## I79_013967 Translocon-associated protein subunit delta in Cricetulus griseus

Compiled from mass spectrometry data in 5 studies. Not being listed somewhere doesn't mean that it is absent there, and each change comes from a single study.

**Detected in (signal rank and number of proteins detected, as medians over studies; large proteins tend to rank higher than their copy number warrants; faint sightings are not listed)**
- CHO-K1GS cells [#260 of 4700 (1 study)]
- V79 cells [#530 of 2200 (1 study)]
- CHO-K1 cells [#1300 of 4400 (3 studies, 370 to 1900)]

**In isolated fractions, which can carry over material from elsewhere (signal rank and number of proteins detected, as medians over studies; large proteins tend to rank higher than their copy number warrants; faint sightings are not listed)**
- CHO cells, subcellular fractions pooled [#610 of 4600 (1 study)]